Flavobacterium johnsoniae Pyruvate dehydrogenase E1 component subunit beta (Fjoh_1475) [A5FJW2]

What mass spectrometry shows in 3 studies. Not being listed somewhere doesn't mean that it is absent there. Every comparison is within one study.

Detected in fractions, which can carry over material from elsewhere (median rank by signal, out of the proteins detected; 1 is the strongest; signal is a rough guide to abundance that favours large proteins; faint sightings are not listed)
- cultured cells, membranes	no. 140 of 1700 (2 studies, 120 to 160)
- cultured cells, soluble fraction	no. 190 of 2400 (1 study)
- cultured cells, culture medium	no. 200 of 1200 (1 study)
- cultured cells, outer membrane	no. 390 of 1800 (1 study)